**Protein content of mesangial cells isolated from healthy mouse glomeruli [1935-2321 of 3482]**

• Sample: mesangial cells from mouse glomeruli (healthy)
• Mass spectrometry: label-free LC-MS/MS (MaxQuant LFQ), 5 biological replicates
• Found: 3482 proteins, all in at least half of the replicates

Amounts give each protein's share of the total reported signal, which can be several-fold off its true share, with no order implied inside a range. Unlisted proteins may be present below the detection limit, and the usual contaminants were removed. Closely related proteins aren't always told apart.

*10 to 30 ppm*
Aarsd1 (Alanyl-tRNA editing protein Aarsd1); Abcd3 (ATP-binding cassette sub-family D member 3); Abcf2 (ATP-binding cassette sub-family F member 2); Abhd12 (Lysophosphatidylserine lipase ABHD12); Abhd14b (Putative protein-lysine deacylase ABHD14B); Abraxas2 (BRISC complex subunit Abraxas 2); Acap2 (Arf-GAP with coiled-coil, ANK repeat and PH domain-containing protein 2); Acss1 (Acetyl-coenzyme A synthetase 2-like, mitochondrial); Adamts5 (A disintegrin and metalloproteinase with thrombospondin motifs 5); Adcy4 (Adenylate cyclase type 4); Adcy6 (Adenylate cyclase type 6); Adgre5 (Adhesion G protein-coupled receptor E5); Adnp (Activity-dependent neuroprotector homeobox protein); Ado (2-aminoethanethiol dioxygenase); Ahctf1 (Protein ELYS); Aip (AH receptor-interacting protein); Ak1 (Adenylate kinase isoenzyme 1); Ak2 (Adenylate kinase 2, mitochondrial); Amacr (Alpha-methylacyl-CoA racemase); Amotl1 (Angiomotin-like protein 1); Ampd3 (AMP deaminase 3); Anapc1 (Anaphase-promoting complex subunit 1); Anapc2 (Anaphase-promoting complex subunit 2); Ankrd44 (Serine/threonine-protein phosphatase 6 regulatory ankyrin repeat subunit B); Apbb2 (Amyloid beta precursor protein binding family B member 2); Apeh (Acylamino-acid-releasing enzyme); App (Amyloid-beta precursor protein); Arhgef11 (Rho guanine nucleotide exchange factor 11); Arid1b (AT-rich interactive domain-containing protein 1B).
Arl3 (ADP-ribosylation factor-like protein 3); Arpin (Arpin); Ash2l (Set1/Ash2 histone methyltransferase complex subunit ASH2); Asl (Argininosuccinate lyase); Atp5mk (ATP synthase F(0) complex subunit k, mitochondrial); Atp6v0a1 (V-type proton ATPase 116 kDa subunit a 1); Atp6v1c1 (V-type proton ATPase subunit C 1); Aup1 (Lipid droplet-regulating VLDL assembly factor AUP1); Bag6 (Large proline-rich protein BAG6); Bcar1 (Breast cancer anti-estrogen resistance protein 1); Bdh1 (D-beta-hydroxybutyrate dehydrogenase, mitochondrial); Birc6 (Dual E2 ubiquitin-conjugating enzyme/E3 ubiquitin-protein ligase BIRC6); Brcc3 (Lys-63-specific deubiquitinase BRCC36); Brd2 (Bromodomain-containing protein 2); Brd3 (Bromodomain-containing protein 3); Brox (BRO1 domain-containing protein BROX); Btf3 (Transcription factor BTF3); C1qa (Complement C1q subcomponent subunit A); C1qb (Complement C1q subcomponent subunit B); Cad (Multifunctional protein CAD); Camk1 (Calcium/calmodulin-dependent protein kinase type 1); Cbr4 (3-oxoacyl-[acyl-carrier-protein] reductase); Ccdc22 (Coiled-coil domain-containing protein 22); Ccdc51 (Mitochondrial potassium channel); Ccdc90b (Coiled-coil domain-containing protein 90B, mitochondrial); Ccdc93 (Coiled-coil domain-containing protein 93); Ccn2 (CCN family member 2); Cdc23 (Cell division cycle protein 23 homolog); Cdc42ep4 (Cdc42 effector protein 4).
Cdk11b (Cyclin-dependent kinase 11B); Cdk5 (Cyclin-dependent kinase 5); Cdkn2aip (CDKN2A-interacting protein); Cenpv (Centromere protein V); Ces1d (Carboxylesterase 1D); Cherp (Calcium homeostasis endoplasmic reticulum protein); Chkb (Choline/ethanolamine kinase); Chmp6 (Charged multivesicular body protein 6); Chordc1 (Cysteine and histidine-rich domain-containing protein 1); Cisd2 (CDGSH iron-sulfur domain-containing protein 2); Cldn15 (Claudin-15); Clpb (Mitochondrial disaggregase); Clptm1 (Putative lipid scramblase CLPTM1); Clpx (ATP-dependent clpX-like chaperone, mitochondrial); Cmas (N-acylneuraminate cytidylyltransferase); Cops7a (COP9 signalosome complex subunit 7a); Cox4i2 (Cytochrome c oxidase subunit 4 isoform 2, mitochondrial); Cpq (Carboxypeptidase Q); Cpsf2 (Cleavage and polyadenylation specificity factor subunit 2); Cpsf3 (Cleavage and polyadenylation specificity factor subunit 3); Cpsf7 (Cleavage and polyadenylation specificity factor subunit 7); Crip1 (Cysteine-rich protein 1); Csad (Cysteine sulfinic acid decarboxylase); Csnk1d (Casein kinase I isoform delta); Ctnnbl1 (Beta-catenin-like protein 1); Ctsa (Lysosomal protective protein); Cttnbp2nl (CTTNBP2 N-terminal-like protein); Cul2 (Cullin-2); Cux1 (Homeobox protein cut-like 1).
Cybc1 (Cytochrome b-245 chaperone 1); Cyria (CYFIP-related Rac1 interactor A); Cyrib (CYFIP-related Rac1 interactor B); Czib (CXXC motif containing zinc binding protein); Ddx18 (ATP-dependent RNA helicase DDX18); Dgat1 (Diacylglycerol O-acyltransferase 1); Dgkz (Diacylglycerol kinase zeta); Dglucy (D-glutamate cyclase, mitochondrial); Dguok (Deoxyguanosine kinase, mitochondrial); Dhx29 (ATP-dependent RNA helicase DHX29); Dhx30 (ATP-dependent RNA helicase DHX30); Diaph2 (Protein diaphanous homolog 2); Dip2a (Disco-interacting protein 2 homolog A); Dis3 (Exosome complex exonuclease RRP44); Dnajc11 (DnaJ homolog subfamily C member 11); Dock11 (Dedicator of cytokinesis protein 11); Dock8 (Dedicator of cytokinesis protein 8); Dus3l (tRNA-dihydrouridine(47) synthase [NAD(P)(+)]-like); Ebna1bp2 (Probable rRNA-processing protein EBP2); Edf1 (Endothelial differentiation-related factor 1); Efl1 (Elongation factor-like GTPase 1); Efr3a (Protein EFR3 homolog A); Eif4e (Eukaryotic translation initiation factor 4E); Eloc (Elongin-C); Emc3 (ER membrane protein complex subunit 3); Epb41l5 (Band 4.1-like protein 5); Erbin (Erbin); Ergic3 (Endoplasmic reticulum-Golgi intermediate compartment protein 3); Erh (Enhancer of rudimentary homolog).
Exoc1 (Exocyst complex component 1); Exoc3 (Exocyst complex component 3); Exoc6b (Exocyst complex component 6B); Fahd1 (Oxaloacetate tautomerase FAHD1, mitochondrial); Fahd2a (Oxaloacetate tautomerase Fahd2a, mitochondrial); Fasn (Fatty acid synthase); Fau (Ubiquitin-like FUBI-ribosomal protein eS30 fusion protein); Fbxo22 (F-box only protein 22); Fkbp15 (FK506-binding protein 15); Fkbp8 (Peptidyl-prolyl cis-trans isomerase FKBP8); Fn3krp (Ketosamine-3-kinase); Fnbp1 (Formin-binding protein 1); Fndc3a (Fibronectin type-III domain-containing protein 3A); Frg1 (Protein FRG1); Fundc2 (FUN14 domain-containing protein 2); Ganc (Neutral alpha-glucosidase C); Gar1 (H/ACA ribonucleoprotein complex subunit 1); Gars1 (Glycine--tRNA ligase); Gart (Trifunctional purine biosynthetic protein adenosine-3); Gbe1 (1,4-alpha-glucan-branching enzyme); Ghitm (Growth hormone-inducible transmembrane protein); Gipc1 (PDZ domain-containing protein GIPC1); Glb1 (Beta-galactosidase); Glrx3 (Glutaredoxin-3); Gmds (GDP-mannose 4,6 dehydratase); Golga4 (Golgin subfamily A member 4); Gopc (Golgi-associated PDZ and coiled-coil motif-containing protein); Gpam (Glycerol-3-phosphate acyltransferase 1, mitochondrial); Gripap1 (GRIP1-associated protein 1).
Gtf3c1 (General transcription factor 3C polypeptide 1); Gtf3c4 (General transcription factor 3C polypeptide 4); Gusb (Beta-glucuronidase); Gyg1 (Glycogenin-1); Hars2 (Histidine--tRNA ligase, mitochondrial); Hccs (Holocytochrome c-type synthase); Hdhd3 (Haloacid dehalogenase-like hydrolase domain-containing protein 3); Hint2 (Adenosine 5'-monophosphoramidase HINT2); Hmgb3 (High mobility group protein B3); Hmgcs2 (Hydroxymethylglutaryl-CoA synthase, mitochondrial); Hprt1 (Hypoxanthine-guanine phosphoribosyltransferase); Hspg2 (Basement membrane-specific heparan sulfate proteoglycan core protein); Hsph1 (Heat shock protein 105 kDa); Htra2 (Serine protease HTRA2, mitochondrial); Ide (Insulin-degrading enzyme); Ighg2b (Immunoglobulin heavy constant gamma 2B); Igtp (Immunity-related GTPase family M protein 3); Ik (Protein Red); Il6st (Interleukin-6 receptor subunit beta); Ilvbl (2-hydroxyacyl-CoA lyase 2); Ints3 (Integrator complex subunit 3); Ints5 (Uncharacterized protein C11orf98 homolog); Ipo7 (Importin-7); Ipo9 (Importin-9); Iqsec1 (IQ motif and SEC7 domain-containing protein 1); Isoc1 (Isochorismatase domain-containing protein 1); Itga9 (Integrin alpha-9); Itm2b (Integral membrane protein 2B); Itpa (Inosine triphosphate pyrophosphatase).
Kdm1a (Lysine-specific histone demethylase 1A); Keg1 (Glycine N-acyltransferase-like protein Keg1); Kif13b (Kinesin-like protein); Kif3b (Kinesin-like protein KIF3B); Kpna1 (Importin subunit alpha-5); Kpna4 (Importin subunit alpha-3); Kyat3 (Kynurenine--oxoglutarate transaminase 3); Llgl1 (Lethal(2) giant larvae protein homolog 1); Lpcat3 (Lysophospholipid acyltransferase 5); Lrba (Lipopolysaccharide-responsive and beige-like anchor protein); Lrch1 (Leucine-rich repeat and calponin homology domain-containing protein 1); Lrrc57 (Leucine-rich repeat-containing protein 57); Lsm8 (U6 snRNA-associated Sm-like protein LSm8); Lxn (Latexin); Lyar (Cell growth-regulating nucleolar protein); Lypla1 (Acyl-protein thioesterase 1); Mad1l1 (Mitotic spindle assembly checkpoint protein MAD1); Map2k2 (Dual specificity mitogen-activated protein kinase kinase 2); Map2k6 (Dual specificity mitogen-activated protein kinase kinase 6); Map3k5 (Mitogen-activated protein kinase kinase kinase 5); Map7d1 (MAP7 domain-containing protein 1); Mapkapk2 (MAP kinase-activated protein kinase 2); Mapkbp1 (Mitogen-activated protein kinase-binding protein 1); Mapre2 (Microtubule-associated protein RP/EB family member 2); Marchf5 (E3 ubiquitin-protein ligase MARCHF5); Mark3 (MAP/microtubule affinity-regulating kinase 3); Mboat7 (Membrane-bound acylglycerophosphatidylinositol O-acyltransferase MBOAT7); Mfn2 (Mitofusin-2); Mia2 (Melanoma inhibitory activity protein 2).
Mob4 (MOB-like protein phocein); Mocs1 (Molybdenum cofactor biosynthesis protein 1); Mrc2 (C-type mannose receptor 2); Mta1 (Metastasis-associated protein MTA1); Mydgf (Myeloid-derived growth factor); Naa50 (N-alpha-acetyltransferase 50); Naga (Alpha-N-acetylgalactosaminidase); Nagk (N-acetyl-D-glucosamine kinase); Nans (N-acetylneuraminate-9-phosphate synthase); Nasp (Nuclear autoantigenic sperm protein); Naxe (NAD(P)H-hydrate epimerase); Ndufa11 (NADH dehydrogenase [ubiquinone] 1 alpha subcomplex subunit 11); Ndufa5 (NADH dehydrogenase [ubiquinone] 1 alpha subcomplex subunit 5); Ndufb4 (NADH dehydrogenase [ubiquinone] 1 beta subcomplex subunit 4); Ndufs8 (NADH dehydrogenase [ubiquinone] iron-sulfur protein 8, mitochondrial); Ndufv2 (NADH dehydrogenase [ubiquinone] flavoprotein 2, mitochondrial); Nek7 (Serine/threonine-protein kinase Nek7); Nek9 (Serine/threonine-protein kinase Nek9); Nelfb (Negative elongation factor B); Nf1 (Neurofibromin); Nfkb2 (Nuclear factor NF-kappa-B p100 subunit); Nhp2 (H/ACA ribonucleoprotein complex subunit 2); Nit2 (Omega-amidase NIT2); Nmi (N-myc-interactor); Nop2 (28S rRNA (cytosine-C(5))-methyltransferase); Npepl1 (Probable aminopeptidase NPEPL1); Nr3c1 (Glucocorticoid receptor); Nup214 (Nuclear pore complex protein Nup214); Nup54 (Nuclear pore complex protein Nup54).
Os9 (Protein OS-9); Osbp (Oxysterol-binding protein 1); Osbpl8 (Oxysterol-binding protein-related protein 8); Ostc (Oligosaccharyltransferase complex subunit OSTC); P4ha1 (Prolyl 4-hydroxylase subunit alpha-1); Pacs1 (Phosphofurin acidic cluster sorting protein 1); Paf1 (RNA polymerase II-associated factor 1 homolog); Palld (Palladin); Pcmt1 (Protein-L-isoaspartate(D-aspartate) O-methyltransferase); Pdcd6 (Programmed cell death protein 6); Pdlim2 (PDZ and LIM domain protein 2); Pdp1 ([Pyruvate dehydrogenase [acetyl-transferring]]-phosphatase 1, mitochondrial); Pecr (Peroxisomal trans-2-enoyl-CoA reductase); Pepd (Xaa-Pro dipeptidase); Pgls (6-phosphogluconolactonase); Pgp (Glycerol-3-phosphate phosphatase); Phactr4 (Phosphatase and actin regulator 4); Phc2 (Polyhomeotic-like protein 2); Phf5a (PHD finger-like domain-containing protein 5A); Phip (PH-interacting protein); Phpt1 (14 kDa phosphohistidine phosphatase); Pigs (GPI-anchor transamidase component PIGS); Pik3r1 (Phosphatidylinositol 3-kinase regulatory subunit alpha); Pik3r4 (Phosphoinositide 3-kinase regulatory subunit 4); Pir (Pirin); Pkd2 (Polycystin-2); Pkn1 (Serine/threonine-protein kinase N1); Pkn2 (Serine/threonine-protein kinase N2); Pla2r1 (Secretory phospholipase A2 receptor).
Plin3 (Perilipin-3); Plrg1 (Pleiotropic regulator 1); Plxnd1 (Plexin-D1); Pm20d1 (N-fatty-acyl-amino acid synthase/hydrolase PM20D1); Pmpca (Mitochondrial-processing peptidase subunit alpha); Pofut1 (GDP-fucose protein O-fucosyltransferase 1); Poglut1 (Protein O-glucosyltransferase 1); Polr2c (DNA-directed RNA polymerase II subunit RPB3); Polr2g (DNA-directed RNA polymerase II subunit RPB7); Ppfia1 (Ppfia1 protein); Ppm1a (Protein phosphatase 1A); Ppox (Protoporphyrinogen oxidase); Ppp2r5a (Serine/threonine-protein phosphatase 2A 56 kDa regulatory subunit alpha isoform); Ppp2r5e (Serine/threonine-protein phosphatase 2A 56 kDa regulatory subunit epsilon isoform); Ppp6c (Serine/threonine-protein phosphatase 6 catalytic subunit); Ppp6r3 (Serine/threonine-protein phosphatase 6 regulatory subunit 3); Praf2 (PRA1 family protein 2); Prkaca (cAMP-dependent protein kinase catalytic subunit alpha); Prkci (Protein kinase C iota type); Prkra (Interferon-inducible double-stranded RNA-dependent protein kinase activator A); Prp4k (Serine/threonine-protein kinase PRP4 homolog); Prpf3 (U4/U6 small nuclear ribonucleoprotein Prp3); Prpf31 (U4/U6 small nuclear ribonucleoprotein Prp31); Prpf38a (Pre-mRNA-splicing factor 38A); Prps1 (Ribose-phosphate pyrophosphokinase 1); Prpsap1 (Phosphoribosyl pyrophosphate synthase-associated protein 1); Psmd14 (26S proteasome non-ATPase regulatory subunit 14); Ptges2 (Prostaglandin E synthase 2); Ptgr2 (Prostaglandin reductase 2).
Ptp4a2 (Protein tyrosine phosphatase type IVA 2); Pum2 (Pumilio homolog 2); Rab3a (Ras-related protein Rab-3A); Rab3gap1 (Rab3 GTPase-activating protein catalytic subunit); Rab3gap2 (Rab3 GTPase-activating protein non-catalytic subunit); Rabep1 (Rab GTPase-binding effector protein 1); Rabgap1 (Rab GTPase-activating protein 1); Rae1 (mRNA export factor); Ranbp3 (Ran-binding protein 3); Rasal2 (RAS protein activator like 2); Rbbp5 (Retinoblastoma-binding protein 5); Rbm4 (RNA-binding protein 4); Rdh11 (Retinol dehydrogenase 11); Reep3 (Receptor expression-enhancing protein 3); Rela (Transcription factor p65); Rem1 (GTP-binding protein REM 1); Rheb (GTP-binding protein Rheb); Rhod (Rho-related GTP-binding protein RhoD); Rhpn1 (Rhophilin-1); Ring1 (E3 ubiquitin-protein ligase RING1); Rmdn1 (Regulator of microtubule dynamics protein 1); Rnps1 (RNA-binding protein with serine-rich domain 1); Rsf1 (Remodeling and spacing factor 1); Rtf1 (RNA polymerase-associated protein RTF1 homolog); Rufy1 (RUN and FYVE domain-containing protein 1); Saraf (Store-operated calcium entry-associated regulatory factor); Scamp2 (Secretory carrier-associated membrane protein 2); Sccpdh (Saccharopine dehydrogenase-like oxidoreductase); Selenof (Selenoprotein F).
Septin10 (Septin-10); Septin6 (Septin-6); Setd3 (Actin-histidine N-methyltransferase); Sh3gl1 (Endophilin-A2); Sirt2 (NAD-dependent protein deacetylase sirtuin-2); Sirt7 (NAD-dependent protein deacetylase sirtuin-7); Slc44a1 (Choline transporter-like protein 1); Slc7a8 (Large neutral amino acids transporter small subunit 2); Smarcd1 (SWI/SNF-related matrix-associated actin-dependent regulator of chromatin subfamily D member 1); Smpd2 (Sphingomyelin phosphodiesterase 2); Smpd4 (Sphingomyelin phosphodiesterase 4); Sncg (Gamma-synuclein); Snrpb2 (U2 small nuclear ribonucleoprotein B''); Snrpf (Small nuclear ribonucleoprotein F); Snw1 (SNW domain-containing protein 1); Snx27 (Sorting nexin-27); Sparc (SPARC); Srp14 (Signal recognition particle 14 kDa protein); Srp54 (Signal recognition particle subunit SRP54); Srsf9 (Serine/arginine-rich splicing factor 9); Ssbp1 (Single-stranded DNA-binding protein, mitochondrial); Stk10 (Serine/threonine-protein kinase 10); Stk38 (Serine/threonine-protein kinase 38); Strn4 (Striatin-4); Sympk (Symplekin); Tap2 (Antigen peptide transporter 2); Tbca (Tubulin-specific chaperone A); Thoc3 (THO complex subunit 3); Thoc5 (THO complex subunit 5 homolog).
Thyn1 (Thymocyte nuclear protein 1); Tmco1 (Calcium load-activated calcium channel); Tmem109 (Voltage-gated monoatomic cation channel TMEM109); Tmem11 (Transmembrane protein 11, mitochondrial); Tmem214 (Transmembrane protein 214); Tmem65 (Transmembrane protein 65); Tmx2 (Thioredoxin-related transmembrane protein 2); Tor1b (Torsin-1B); Tpp2 (Tripeptidyl-peptidase 2); Tprg1l (Tumor protein p63-regulated gene 1-like protein); Trappc3 (Trafficking protein particle complex subunit 3); Trim65 (E3 ubiquitin-protein ligase TRIM65); Tsnax (Translin-associated protein X); Ttc28 (Tetratricopeptide repeat protein 28); Ttll12 (Tubulin--tyrosine ligase-like protein 12); Txlna (Alpha-taxilin); Txndc17 (Thioredoxin domain-containing protein 17); Ube2m (NEDD8-conjugating enzyme Ubc12); Ube3a (Ubiquitin-protein ligase E3A); Ubxn1 (UBX domain-containing protein 1); Uchl3/Uchl4 (Ubiquitin carboxyl-terminal hydrolase isozyme L3); Urod (Uroporphyrinogen decarboxylase); Usp24 (Ubiquitin carboxyl-terminal hydrolase 24); Usp6nl (USP6 N-terminal-like protein); Vps35l (VPS35 endosomal protein-sorting factor-like); Vps36 (Vacuolar protein-sorting-associated protein 36); Vrk1 (Serine/threonine-protein kinase VRK1); Vtn (Vitronectin); Wbp11 (WW domain-binding protein 11).
Wdfy1 (WD repeat and FYVE domain-containing protein 1); Wrnip1 (ATPase WRNIP1); Ybx3 (Y-box-binding protein 3); Yme1l1 (ATP-dependent zinc metalloprotease YME1L1); Zc3hav1 (Zinc finger CCCH-type antiviral protein 1); Znf207 (BUB3-interacting and GLEBS motif-containing protein ZNF207); Znf326 (DBIRD complex subunit ZNF326); Znf638 (Zinc finger protein 638); Znfx1 (NFX1-type zinc finger-containing protein 1); Zranb2 (Zinc finger Ran-binding domain-containing protein 2).